Gallus gallus OTU domain-containing protein (VCPIP1)

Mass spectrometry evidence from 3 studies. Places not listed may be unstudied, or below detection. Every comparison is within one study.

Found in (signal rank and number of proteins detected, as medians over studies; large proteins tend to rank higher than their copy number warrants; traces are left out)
• bursa of Fabricius (Gallus gallus with Reticuloendotheliosis virus)	#2200 of 5600 (1 study)
• brain	#3300 of 6300 (1 study)
• DT40 cells	#3800 of 6100 (1 study)